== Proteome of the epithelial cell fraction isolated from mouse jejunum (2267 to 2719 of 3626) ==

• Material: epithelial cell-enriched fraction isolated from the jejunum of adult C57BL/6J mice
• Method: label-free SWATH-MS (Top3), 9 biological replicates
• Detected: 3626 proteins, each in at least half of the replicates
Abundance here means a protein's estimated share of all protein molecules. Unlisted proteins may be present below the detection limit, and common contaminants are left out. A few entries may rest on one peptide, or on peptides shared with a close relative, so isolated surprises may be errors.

Nup54 (Nuclear pore complex protein Nup54): 62 ppm; Stag2 (Cohesin subunit SA-2): 62 ppm; Usp39 (Ubiquitin carboxyl-terminal hydrolase 39): 62 ppm; Rps27 (Small ribosomal subunit protein eS27): 62 ppm; Gfer (FAD-linked sulfhydryl oxidase ALR): 62 ppm; Plbd2 (Putative phospholipase B-like 2): 62 ppm; Wdr82 (WD repeat-containing protein 82): 62 ppm; H6pd (GDH/6PGL endoplasmic bifunctional protein): 61 ppm; Atl3 (Atlastin-3): 61 ppm; Npl (N-acetylneuraminate lyase): 61 ppm; Kif2a (Kinesin-like protein KIF2A): 61 ppm; Apex1 (DNA repair nuclease/redox regulator APEX1): 61 ppm; Blvrb (Flavin reductase (NADPH)): 61 ppm; Akap8 (A-kinase anchor protein 8): 61 ppm; Rock2 (Rho-associated protein kinase 2): 61 ppm; H1-2 (Histone H1.2): 61 ppm; Poldip3 (Polymerase delta-interacting protein 3): 61 ppm; Polr2c (DNA-directed RNA polymerase II subunit RPB3): 61 ppm; Ranbp3 (Ran-binding protein 3): 61 ppm; Cnn3 (Calponin-3): 60 ppm.
Gnaq (Guanine nucleotide-binding protein G(q) subunit alpha): 60 ppm; Dock1 (Dedicator of cytokinesis protein 1): 60 ppm; Iscu (Iron-sulfur cluster assembly enzyme ISCU): 60 ppm; Eef1e1 (Eukaryotic translation elongation factor 1 epsilon-1): 60 ppm; Syngr2 (Synaptogyrin-2): 60 ppm; Hook1 (Protein Hook homolog 1): 60 ppm; Marchf5 (E3 ubiquitin-protein ligase MARCHF5): 60 ppm; Gstm2 (Glutathione S-transferase Mu 2): 60 ppm; Gmfb (Glia maturation factor beta): 60 ppm; Ubxn1 (UBX domain-containing protein 1): 60 ppm; Snx7 (Sorting nexin-7): 60 ppm; Abcb10 (ATP-binding cassette sub-family B member 10, mitochondrial): 60 ppm; Nup85 (Nuclear pore complex protein Nup85): 60 ppm; Tmem41a (Transmembrane protein 41A): 60 ppm; Sec11c (Signal peptidase complex catalytic subunit SEC11C): 60 ppm; Stat1 (Signal transducer and activator of transcription 1): 60 ppm; Rnmt (mRNA cap guanine-N(7) methyltransferase): 60 ppm; Fmo4 (Dimethylaniline monooxygenase [N-oxide-forming] 4): 59 ppm; Anxa1 (Annexin A1): 59 ppm; Vrk1 (Serine/threonine-protein kinase VRK1): 59 ppm.
Nebl (Nebulette): 59 ppm; Cyp4v2 (Cytochrome P450 4V2): 59 ppm; Erg28 (Ergosterol biosynthetic protein 28 homolog): 59 ppm; Brox (BRO1 domain-containing protein BROX): 59 ppm; Hdac2 (Histone deacetylase 2): 59 ppm; H2-D1 (H-2 class I histocompatibility antigen, D-B alpha chain): 59 ppm; Abracl (Costars family protein ABRACL): 59 ppm; Pes1 (Pescadillo homolog): 59 ppm; Prps1 (Ribose-phosphate pyrophosphokinase 1): 59 ppm; Prrc2c (Protein PRRC2C): 59 ppm; Coa6 (Cytochrome c oxidase assembly factor 6 homolog): 59 ppm; Psph (Phosphoserine phosphatase): 58 ppm; Hsdl1 (Inactive hydroxysteroid dehydrogenase-like protein 1): 58 ppm; Parva (Alpha-parvin): 58 ppm; Pbdc1 (Protein PBDC1): 58 ppm; Tollip (Toll-interacting protein): 58 ppm; Far1 (Fatty acyl-CoA reductase 1): 58 ppm; Cops7a (COP9 signalosome complex subunit 7a): 58 ppm; Rbm17 (Splicing factor 45): 58 ppm; Dis3 (Exosome complex exonuclease RRP44): 58 ppm.
Brk1 (Protein BRICK1): 58 ppm; Emg1 (Ribosomal RNA small subunit methyltransferase NEP1): 58 ppm; Ufm1 (Ubiquitin-fold modifier 1): 58 ppm; Pfas (Phosphoribosylformylglycinamidine synthase): 58 ppm; Scarb1 (Scavenger receptor class B member 1): 58 ppm; Rrs1 (Ribosome biogenesis regulatory protein homolog): 58 ppm; Capg (Macrophage-capping protein): 58 ppm; Cav1 (Caveolin-1): 58 ppm; Spcs3 (Signal peptidase complex subunit 3): 58 ppm; Ldhb (L-lactate dehydrogenase B chain): 57 ppm; Mrpl21 (Large ribosomal subunit protein bL21m): 57 ppm; Fech (Ferrochelatase, mitochondrial): 57 ppm; Vps4a (Vacuolar protein sorting-associated protein 4A): 57 ppm; Ubap2 (Ubiquitin-associated protein 2): 57 ppm; Ppl (Periplakin): 57 ppm; Mrps18b (Small ribosomal subunit protein mS40): 57 ppm; Ftsj3 (pre-rRNA 2'-O-ribose RNA methyltransferase FTSJ3): 57 ppm; Fgb (Fibrinogen beta chain): 57 ppm; Drg1 (Developmentally-regulated GTP-binding protein 1): 57 ppm; C3 (Complement C3): 57 ppm.
Phpt1 (14 kDa phosphohistidine phosphatase): 57 ppm; Agps (Alkyldihydroxyacetonephosphate synthase, peroxisomal): 57 ppm; Acadsb (Short/branched chain specific acyl-CoA dehydrogenase, mitochondrial): 57 ppm; Zyx (Zyxin): 57 ppm; Ndufa3 (NADH dehydrogenase [ubiquinone] 1 alpha subcomplex subunit 3): 57 ppm; Itga5 (Integrin alpha-5): 57 ppm; Pde12 (2',5'-phosphodiesterase 12): 57 ppm; Nol11 (Nucleolar protein 11): 57 ppm; Dnajb1 (DnaJ homolog subfamily B member 1): 57 ppm; Nploc4 (Nuclear protein localization protein 4 homolog): 57 ppm; Cops2 (COP9 signalosome complex subunit 2): 57 ppm; Slc25a45 (Solute carrier family 25 member 45): 57 ppm; Opa3 (Optic atrophy 3 protein homolog): 57 ppm; Retreg3 (Reticulophagy regulator 3): 56 ppm; Lgals1 (Galectin-1): 56 ppm; Pitpnb (Phosphatidylinositol transfer protein beta isoform): 56 ppm; Fth1 (Ferritin heavy chain): 56 ppm; Zranb2 (Zinc finger Ran-binding domain-containing protein 2): 56 ppm; Susd2 (Sushi domain-containing protein 2): 56 ppm; Cpsf7 (Cleavage and polyadenylation specificity factor subunit 7): 56 ppm.
Gigyf2 (GRB10-interacting GYF protein 2): 56 ppm; Irf2bp2 (Interferon regulatory factor 2-binding protein 2): 56 ppm; Hic2 (Hypermethylated in cancer 2 protein): 56 ppm; Mrps10 (Small ribosomal subunit protein uS10m): 56 ppm; Thoc2 (THO complex subunit 2): 56 ppm; Timm10 (Mitochondrial import inner membrane translocase subunit Tim10): 56 ppm; Ap1m1 (AP-1 complex subunit mu-1): 56 ppm; Cib1 (Calcium and integrin-binding protein 1): 56 ppm; Mmgt1 (ER membrane protein complex subunit 5): 56 ppm; Bpnt2 (Golgi-resident adenosine 3',5'-bisphosphate 3'-phosphatase): 56 ppm; Dpm3 (Dolichol-phosphate mannosyltransferase subunit 3): 55 ppm; Cystm1 (Cysteine-rich and transmembrane domain-containing protein 1): 55 ppm; Eea1 (Early endosome antigen 1): 55 ppm; Rbm22 (Pre-mRNA-splicing factor RBM22): 55 ppm; Slc1a5 (Neutral amino acid transporter B(0)): 55 ppm; Abcd1 (ATP-binding cassette sub-family D member 1): 55 ppm; Ubqln2 (Ubiquilin-2): 55 ppm; Fga (Fibrinogen alpha chain): 55 ppm; Tsr1 (Pre-rRNA-processing protein TSR1 homolog): 55 ppm; Col6a2 (Collagen alpha-2(VI) chain): 55 ppm.
Tmem86b (Lysoplasmalogenase TMEM86B): 55 ppm; Ptpn1 (Tyrosine-protein phosphatase non-receptor type 1): 55 ppm; Exoc3l4 (Exocyst complex component 3-like protein 4): 54 ppm; Rpe (Ribulose-phosphate 3-epimerase): 54 ppm; Lhpp (Phospholysine phosphohistidine inorganic pyrophosphate phosphatase): 54 ppm; Wbp11 (WW domain-binding protein 11): 54 ppm; Mrps2 (Small ribosomal subunit protein uS2m): 54 ppm; Uba3 (NEDD8-activating enzyme E1 catalytic subunit): 54 ppm; Nop10 (H/ACA ribonucleoprotein complex subunit 3): 54 ppm; Aldoc (Fructose-bisphosphate aldolase C): 54 ppm; Mrps33 (Small ribosomal subunit protein mS33): 54 ppm; Acyp1 (Acylphosphatase-1): 54 ppm; Bud31 (Protein BUD31 homolog): 54 ppm; Ppp3ca (Protein phosphatase 3 catalytic subunit alpha): 54 ppm; Rhot2 (Mitochondrial Rho GTPase 2): 53 ppm; Fxn (Frataxin, mitochondrial): 53 ppm; Gstt2 (Glutathione S-transferase theta-2): 53 ppm; Cwc15 (Spliceosome-associated protein CWC15 homolog): 53 ppm; Sh3gl1 (Endophilin-A2): 53 ppm; Ass1 (Argininosuccinate synthase): 53 ppm.
Paip1 (Polyadenylate-binding protein-interacting protein 1): 53 ppm; Itgav (Integrin alpha-V): 53 ppm; Trmt1 (tRNA (guanine(26)-N(2))-dimethyltransferase): 53 ppm; Twf2 (Twinfilin-2): 53 ppm; Mrpl14 (Large ribosomal subunit protein uL14m): 53 ppm; Sdcbp (Syntenin-1): 53 ppm; Mfn1 (Mitofusin-1): 53 ppm; Drg2 (Developmentally-regulated GTP-binding protein 2): 53 ppm; Itga1 (Integrin alpha-1): 53 ppm; Cpsf2 (Cleavage and polyadenylation specificity factor subunit 2): 53 ppm; Fbln5 (Fibulin-5): 53 ppm; Ca13 (Carbonic anhydrase 13): 53 ppm; Bcar1 (Breast cancer anti-estrogen resistance protein 1): 53 ppm; Trip10 (Cdc42-interacting protein 4): 53 ppm; Gla (Alpha-galactosidase A): 53 ppm; Polr1c (DNA-directed RNA polymerases I and III subunit RPAC1): 53 ppm; Atp6v1c1 (V-type proton ATPase subunit C 1): 52 ppm; Grb2 (Growth factor receptor-bound protein 2): 52 ppm; Tspan3 (Tetraspanin-3): 52 ppm; Dnajc10 (DnaJ homolog subfamily C member 10): 52 ppm.
Htatip2 (Protein HTATIP2): 52 ppm; Larp7 (La-related protein 7): 52 ppm; Serpinh1 (Serpin H1): 52 ppm; Ckm (Creatine kinase M-type): 52 ppm; Coq6 (Ubiquinone biosynthesis monooxygenase COQ6, mitochondrial): 52 ppm; Tsn (Translin): 52 ppm; Lsm7 (U6 snRNA-associated Sm-like protein LSm7): 52 ppm; Prelp (Prolargin): 52 ppm; Postn (Periostin): 52 ppm; Tma7 (Translation machinery-associated protein 7): 52 ppm; Cyrib (CYFIP-related Rac1 interactor B): 52 ppm; Tinagl1 (Tubulointerstitial nephritis antigen-like): 51 ppm; Baz1b (Tyrosine-protein kinase BAZ1B): 51 ppm; Scrib (Protein scribble homolog): 51 ppm; Isca1 (Iron-sulfur cluster assembly 1 homolog, mitochondrial): 51 ppm; Syvn1 (E3 ubiquitin-protein ligase synoviolin): 51 ppm; Kras (GTPase KRas): 51 ppm; Igf2bp1 (Insulin-like growth factor 2 mRNA-binding protein 1): 51 ppm; Pafah2 (Platelet-activating factor acetylhydrolase 2, cytoplasmic): 51 ppm; Scyl1 (N-terminal kinase-like protein): 51 ppm.
Utp18 (U3 small nucleolar RNA-associated protein 18 homolog): 51 ppm; Grn (Progranulin): 51 ppm; Shc1 (SHC-transforming protein 1): 51 ppm; Col6a1 (Collagen alpha-1(VI) chain): 51 ppm; Rhog (Rho-related GTP-binding protein RhoG): 51 ppm; Fermt1 (Fermitin family homolog 1): 51 ppm; Myo7a (Unconventional myosin-VIIa): 51 ppm; Unc119b (Protein unc-119 homolog B): 51 ppm; Kpna4 (Importin subunit alpha-3): 51 ppm; Nedd8 (Ubiquitin-like protein NEDD8): 51 ppm; Nup58 (Nucleoporin p58/p45): 51 ppm; Ankrd17 (Ankyrin repeat domain-containing protein 17): 51 ppm; Retsat (All-trans-retinol 13,14-reductase): 51 ppm; Ptpn11 (Tyrosine-protein phosphatase non-receptor type 11): 51 ppm; Mrpl28 (Large ribosomal subunit protein bL28m): 50 ppm; Bgn (Biglycan): 50 ppm; Mvk (Mevalonate kinase): 50 ppm; Hsd17b13 (17-beta-hydroxysteroid dehydrogenase 13): 50 ppm; Epn1 (Epsin-1): 50 ppm; Tpm2 (Tropomyosin beta chain): 50 ppm.
Hgh1 (Protein HGH1 homolog): 50 ppm; Fam98b (Protein FAM98B): 50 ppm; Adi1 (Acireductone dioxygenase): 50 ppm; Vmp1 (Vacuole membrane protein 1): 50 ppm; Clps (Colipase): 50 ppm; Nmes1 (Normal mucosa of esophagus-specific gene 1 protein): 50 ppm; Klk1 (Kallikrein-1): 50 ppm; Ppm1a (Protein phosphatase 1A): 50 ppm; Ahcyl1 (S-adenosylhomocysteine hydrolase-like protein 1): 50 ppm; Ocln (Occludin): 50 ppm; Mad2l1 (Mitotic spindle assembly checkpoint protein MAD2A): 50 ppm; Selenom (Selenoprotein M): 49 ppm; Ppp2r5c (Serine/threonine-protein phosphatase 2A 56 kDa regulatory subunit gamma isoform): 49 ppm; Ppp2ca (Serine/threonine-protein phosphatase 2A catalytic subunit alpha isoform): 49 ppm; Mrps6 (Small ribosomal subunit protein bS6m): 49 ppm; Ifit1 (Antiviral innate immune response effector IFIT1): 49 ppm; Uchl3 (Ubiquitin carboxyl-terminal hydrolase isozyme L3): 49 ppm; Ano10 (Anoctamin-10): 49 ppm; Kng1 (Kininogen-1): 49 ppm; Gphn (Gephyrin): 49 ppm.
Pafah1b2 (Platelet-activating factor acetylhydrolase IB subunit alpha2): 49 ppm; Ppp6c (Serine/threonine-protein phosphatase 6 catalytic subunit): 49 ppm; Pdk3 ([Pyruvate dehydrogenase (acetyl-transferring)] kinase isozyme 3, mitochondrial): 49 ppm; Cul3 (Cullin-3): 49 ppm; Gstm5 (Glutathione S-transferase Mu 5): 49 ppm; Cyp3a25 (Cytochrome P450 3A25): 49 ppm; Mia3 (Transport and Golgi organization protein 1 homolog): 49 ppm; Pxdn (Peroxidasin homolog): 49 ppm; Tmem126a (Transmembrane protein 126A): 49 ppm; Bola2 (BolA-like protein 2): 49 ppm; Pnkp (Bifunctional polynucleotide phosphatase/kinase): 49 ppm; Eif1ax (Eukaryotic translation initiation factor 1A, X-chromosomal): 49 ppm; Qki (KH domain-containing RNA-binding protein QKI): 48 ppm; Tyms (Thymidylate synthase): 48 ppm; Synpo2 (Synaptopodin-2): 48 ppm; Znf326 (DBIRD complex subunit ZNF326): 48 ppm; Arl6ip1 (ADP-ribosylation factor-like protein 6-interacting protein 1): 48 ppm; Ythdf3 (YTH domain-containing family protein 3): 48 ppm; Tmem109 (Voltage-gated monoatomic cation channel TMEM109): 48 ppm; Lamtor3 (Ragulator complex protein LAMTOR3): 48 ppm.
Gsk3b (Glycogen synthase kinase-3 beta): 48 ppm; Phgdh (D-3-phosphoglycerate dehydrogenase): 48 ppm; Akr1b7 (Aldo-keto reductase family 1 member B7): 48 ppm; RtcA (RNA 3'-terminal phosphate cyclase): 47 ppm; Lgmn (Legumain): 47 ppm; Crocc (Rootletin): 47 ppm; Spcs1 (Signal peptidase complex subunit 1): 47 ppm; Srp14 (Signal recognition particle 14 kDa protein): 47 ppm; Trabd (TraB domain-containing protein): 47 ppm; Me1 (NADP-dependent malic enzyme): 47 ppm; Ppp1cc (Serine/threonine-protein phosphatase PP1-gamma catalytic subunit): 47 ppm; Dcn (Decorin): 47 ppm; Tmx3 (Protein disulfide-isomerase TMX3): 47 ppm; Apoa2 (Apolipoprotein A-II): 47 ppm; Bola1 (BolA-like protein 1): 47 ppm; Dnajc9 (DnaJ homolog subfamily C member 9): 47 ppm; Slc39a11 (Zinc transporter ZIP11): 47 ppm; Galnt3 (Polypeptide N-acetylgalactosaminyltransferase 3): 47 ppm; Mta3 (Metastasis-associated protein MTA3): 47 ppm; Ckap5 (Cytoskeleton-associated protein 5): 47 ppm.
Cggbp1 (CGG triplet repeat-binding protein 1): 47 ppm; Rab17 (Ras-related protein Rab-17): 46 ppm; Atg3 (Ubiquitin-like-conjugating enzyme ATG3): 46 ppm; Rrm2 (Ribonucleoside-diphosphate reductase subunit M2): 46 ppm; Pwp2 (Periodic tryptophan protein 2 homolog): 46 ppm; Pdcl3 (Phosducin-like protein 3): 46 ppm; Uck2 (Uridine-cytidine kinase 2): 46 ppm; Yipf3 (Protein YIPF3): 46 ppm; H3c1 (Histone H3.1): 46 ppm; Pold1 (DNA polymerase delta catalytic subunit): 46 ppm; Cox20 (Cytochrome c oxidase assembly protein COX20, mitochondrial): 46 ppm; Cdk11b (Cyclin-dependent kinase 11B): 46 ppm; Paf1 (RNA polymerase II-associated factor 1 homolog): 46 ppm; Cdk5rap3 (CDK5 regulatory subunit-associated protein 3): 46 ppm; Fam3b (Protein FAM3B): 46 ppm; Pglyrp1 (Peptidoglycan recognition protein 1): 46 ppm; Psmf1 (Proteasome inhibitor PI31 subunit): 46 ppm; Rnase4 (Ribonuclease 4): 46 ppm; Atp6v1g1 (V-type proton ATPase subunit G 1): 46 ppm; Tm6sf2 (Transmembrane 6 superfamily member 2): 45 ppm.
Cyp2c29 (Cytochrome P450 2C29): 45 ppm; Stam2 (Signal transducing adapter molecule 2): 45 ppm; Sms (Spermine synthase): 45 ppm; Ppme1 (Protein phosphatase methylesterase 1): 45 ppm; Gzmg (Granzyme G): 45 ppm; Chmp2a (Charged multivesicular body protein 2a): 45 ppm; Usp4 (Ubiquitin carboxyl-terminal hydrolase 4): 45 ppm; Mrpl15 (Large ribosomal subunit protein uL15m): 45 ppm; Capn2 (Calpain-2 catalytic subunit): 45 ppm; Gapvd1 (GTPase-activating protein and VPS9 domain-containing protein 1): 45 ppm; Cryzl1 (Quinone oxidoreductase-like protein 1): 45 ppm; Gstk1 (Glutathione S-transferase kappa 1): 45 ppm; Impa2 (Inositol monophosphatase 2): 45 ppm; Abi1 (Abl interactor 1): 45 ppm; Ago2 (Protein argonaute-2): 45 ppm; Slc35b2 (Adenosine 3'-phospho 5'-phosphosulfate transporter 1): 45 ppm; Scg2 (Secretogranin-2): 45 ppm; Hspa14 (Heat shock 70 kDa protein 14): 45 ppm; Sqstm1 (Sequestosome-1): 45 ppm; Ncoa5 (Nuclear receptor coactivator 5): 45 ppm.
Snx12 (Sorting nexin-12): 45 ppm; Fabp1 (Fatty acid-binding protein, liver): 45 ppm; Cfdp1 (Craniofacial development protein 1): 45 ppm; Memo1 (Protein MEMO1): 45 ppm; Fabp5 (Fatty acid-binding protein 5): 45 ppm; Nucks1 (Nuclear ubiquitous casein and cyclin-dependent kinase substrate 1): 45 ppm; Rrp1 (Ribosomal RNA processing protein 1 homolog A): 45 ppm; Dnajb12 (DnaJ homolog subfamily B member 12): 44 ppm; Atp6ap1 (V-type proton ATPase subunit S1): 44 ppm; Smarcc1 (SWI/SNF complex subunit SMARCC1): 44 ppm; Gstt3 (Glutathione S-transferase theta-3): 44 ppm; Tpmt (Thiopurine S-methyltransferase): 44 ppm; Pycr2 (Pyrroline-5-carboxylate reductase 2): 44 ppm; Pum2 (Pumilio homolog 2): 44 ppm; Apip (Methylthioribulose-1-phosphate dehydratase): 44 ppm; Pfdn6 (Prefoldin subunit 6): 44 ppm; Sf3b5 (Splicing factor 3B subunit 5): 44 ppm; Dnm1 (Dynamin-1): 44 ppm; Pld1 (Phospholipase D1): 44 ppm; Apoe (Apolipoprotein E): 44 ppm.
Arl3 (ADP-ribosylation factor-like protein 3): 44 ppm; Dohh (Deoxyhypusine hydroxylase): 44 ppm; Eci2 (Enoyl-CoA delta isomerase 2): 44 ppm; Pcmt1 (Protein-L-isoaspartate(D-aspartate) O-methyltransferase): 44 ppm; Commd3 (COMM domain-containing protein 3): 44 ppm; Lrrfip1 (Leucine-rich repeat flightless-interacting protein 1): 44 ppm; Mark2 (Serine/threonine-protein kinase MARK2): 44 ppm; Kdm1a (Lysine-specific histone demethylase 1A): 44 ppm; Mrps21 (Small ribosomal subunit protein bS21m): 44 ppm; Ykt6 (Synaptobrevin homolog YKT6): 44 ppm; Mcmbp (Mini-chromosome maintenance complex-binding protein): 44 ppm; Ankfy1 (Rabankyrin-5): 44 ppm; Rheb (GTP-binding protein Rheb): 44 ppm; Bst1 (ADP-ribosyl cyclase/cyclic ADP-ribose hydrolase 2): 44 ppm; Rras2 (Ras-related protein R-Ras2): 44 ppm; Ftl1 (Ferritin light chain 1): 43 ppm; Pigk (GPI-anchor transamidase): 43 ppm; Dcxr (L-xylulose reductase): 43 ppm; Rhpn2 (Rhophilin-2): 43 ppm; Tmem205 (Transmembrane protein 205): 43 ppm.
Bag3 (BAG family molecular chaperone regulator 3): 43 ppm; Nhp2 (H/ACA ribonucleoprotein complex subunit 2): 43 ppm; Fnta (Protein farnesyltransferase/geranylgeranyltransferase type-1 subunit alpha): 43 ppm; Zc3h15 (Zinc finger CCCH domain-containing protein 15): 43 ppm; Col4a1 (Collagen alpha-1(IV) chain): 43 ppm; Rabggta (Geranylgeranyl transferase type-2 subunit alpha): 42 ppm; Creld2 (Protein disulfide isomerase Creld2): 42 ppm; Ecsit (Evolutionarily conserved signaling intermediate in Toll pathway, mitochondrial): 42 ppm; Ogn (Mimecan): 42 ppm; Ugt2b17 (UDP-glucuronosyltransferase 2B17): 42 ppm; Aarsd1 (Alanyl-tRNA editing protein Aarsd1): 42 ppm; Lrrc40 (Leucine-rich repeat-containing protein 40): 42 ppm; Dpy30 (Protein dpy-30 homolog): 42 ppm; Ubfd1 (Ubiquitin domain-containing protein UBFD1): 42 ppm; Spink1 (Serine protease inhibitor Kazal-type 1): 42 ppm; Fkbp11 (Peptidyl-prolyl cis-trans isomerase FKBP11): 42 ppm; Irf3 (Interferon regulatory factor 3): 42 ppm; Ddc (Aromatic-L-amino-acid decarboxylase): 42 ppm; Znrd2 (Protein ZNRD2): 42 ppm; Sf3b4 (Splicing factor 3B subunit 4): 42 ppm.
Romo1 (Reactive oxygen species modulator 1): 42 ppm; Faf1 (FAS-associated factor 1): 42 ppm; Tomm6 (Mitochondrial import receptor subunit TOM6 homolog): 42 ppm; Fermt2 (Fermitin family homolog 2): 42 ppm; Plekha6 (Pleckstrin homology domain-containing family A member 6): 42 ppm; Stx17 (Syntaxin-17): 42 ppm; Ptpn23 (Tyrosine-protein phosphatase non-receptor type 23): 42 ppm; Taok3 (Serine/threonine-protein kinase TAO3): 41 ppm; Pls3 (Plastin-3): 41 ppm; Ier3ip1 (Immediate early response 3-interacting protein 1): 41 ppm; Mprip (Myosin phosphatase Rho-interacting protein): 41 ppm; Septin2 (Septin-2): 41 ppm; Prkra (Interferon-inducible double-stranded RNA-dependent protein kinase activator A): 41 ppm; Slc35a2 (UDP-galactose translocator): 41 ppm; Zpr1 (Zinc finger protein ZPR1): 41 ppm; Thoc6 (THO complex subunit 6 homolog): 41 ppm; Smurf1 (E3 ubiquitin-protein ligase SMURF1): 41 ppm; Chmp1a (Charged multivesicular body protein 1a): 41 ppm; Col5a2 (Collagen alpha-2(V) chain): 41 ppm; Cds1 (Phosphatidate cytidylyltransferase 1): 41 ppm.
Zbtb8os (Protein archease): 41 ppm; P4ha1 (Prolyl 4-hydroxylase subunit alpha-1): 41 ppm; Alg8 (Dolichyl pyrophosphate Glc1Man9GlcNAc2 alpha-1,3-glucosyltransferase): 41 ppm; Dynll2 (Dynein light chain 2, cytoplasmic): 41 ppm; Pm20d1 (N-fatty-acyl-amino acid synthase/hydrolase PM20D1): 41 ppm; Cert1 (Ceramide transfer protein): 41 ppm; Mrps17 (Small ribosomal subunit protein uS17m): 41 ppm; Cmpk2 (UMP-CMP kinase 2, mitochondrial): 41 ppm; Gusb (Beta-glucuronidase): 41 ppm; Dpp7 (Dipeptidyl peptidase 2): 41 ppm; Psmg2 (Proteasome assembly chaperone 2): 41 ppm; Hagh (Hydroxyacylglutathione hydrolase, mitochondrial): 40 ppm; Cpq (Carboxypeptidase Q): 40 ppm; Gramd2b (GRAM domain-containing protein 2B): 40 ppm; Tprn (Taperin): 40 ppm; Prkca (Protein kinase C alpha type): 40 ppm; Ppp6r3 (Serine/threonine-protein phosphatase 6 regulatory subunit 3): 40 ppm; Cpsf1 (Cleavage and polyadenylation specificity factor subunit 1): 40 ppm; Chmp2b (Charged multivesicular body protein 2b): 40 ppm; Hspa2 (Heat shock-related 70 kDa protein 2): 40 ppm.
Timm10b (Mitochondrial import inner membrane translocase subunit Tim10 B): 40 ppm; Rab5b (Ras-related protein Rab-5B): 40 ppm; Nifk (MKI67 FHA domain-interacting nucleolar phosphoprotein): 40 ppm; Pum3 (Pumilio homolog 3): 40 ppm; Basp1 (Brain acid soluble protein 1): 40 ppm; Pfdn1 (Prefoldin subunit 1): 40 ppm; Cops3 (COP9 signalosome complex subunit 3): 40 ppm; Chtop (Chromatin target of PRMT1 protein): 40 ppm; Rrp12 (RRP12-like protein): 40 ppm; Sdr39u1 (Epimerase family protein SDR39U1): 40 ppm; Mrpl45 (Large ribosomal subunit protein mL45): 40 ppm; Skic8 (Superkiller complex protein 8): 40 ppm; Pgam5 (Serine/threonine-protein phosphatase PGAM5, mitochondrial): 40 ppm; Akap12 (A-kinase anchor protein 12): 40 ppm; Urod (Uroporphyrinogen decarboxylase): 39 ppm; Cuta (Protein CutA): 39 ppm; Rfc3 (Replication factor C subunit 3): 39 ppm; Cpped1 (Serine/threonine-protein phosphatase CPPED1): 39 ppm; Mthfd2 (Bifunctional methylenetetrahydrofolate dehydrogenase/cyclohydrolase, mitochondrial): 39 ppm; Alcam (CD166 antigen): 39 ppm.
Arglu1 (Arginine and glutamate-rich protein 1): 39 ppm; Cdk4 (Cyclin-dependent kinase 4): 39 ppm; Selenot (Thioredoxin reductase-like selenoprotein T): 39 ppm; Emc4 (ER membrane protein complex subunit 4): 39 ppm; Cdc16 (Cell division cycle protein 16 homolog): 39 ppm; Rfc5 (Replication factor C subunit 5): 39 ppm; Aldh1l2 (Mitochondrial 10-formyltetrahydrofolate dehydrogenase): 39 ppm; Rars2 (Probable arginine--tRNA ligase, mitochondrial): 39 ppm; Mre11 (Double-strand break repair protein MRE11): 39 ppm; Ube2z (Ubiquitin-conjugating enzyme E2 Z): 39 ppm; Nts (Neurotensin/neuromedin N): 38 ppm; Cox16 (Cytochrome c oxidase assembly protein COX16 homolog, mitochondrial): 38 ppm; Praf2 (PRA1 family protein 2): 38 ppm; Apoc1 (Apolipoprotein C-I): 38 ppm; Atad2 (ATPase family AAA domain-containing protein 2): 38 ppm; Mlf2 (Myeloid leukemia factor 2): 38 ppm; Lipe (Hormone-sensitive lipase): 38 ppm; Prpsap2 (Phosphoribosyl pyrophosphate synthase-associated protein 2): 38 ppm; Bin1 (Myc box-dependent-interacting protein 1): 38 ppm; Nubp2 (Cytosolic Fe-S cluster assembly factor NUBP2): 38 ppm.
Smap1 (Stromal membrane-associated protein 1): 38 ppm; Ncbp2 (Nuclear cap-binding protein subunit 2): 38 ppm; Ubl4a (Ubiquitin-like protein 4A): 38 ppm; Slc7a5 (Large neutral amino acids transporter small subunit 1): 38 ppm; Kif26a (Kinesin-like protein KIF26A): 37 ppm; Bspry (B box and SPRY domain-containing protein): 37 ppm; Prkaca (cAMP-dependent protein kinase catalytic subunit alpha): 37 ppm; Thumpd3 (tRNA (guanine(6)-N(2))-methyltransferase THUMP3): 37 ppm; Mrps18a (Large ribosomal subunit protein mL66): 37 ppm; Ap3m1 (AP-3 complex subunit mu-1): 37 ppm; Oxsr1 (Serine/threonine-protein kinase OSR1): 37 ppm; Mrps34 (Small ribosomal subunit protein mS34): 37 ppm; Pld3 (5'-3' exonuclease PLD3): 37 ppm.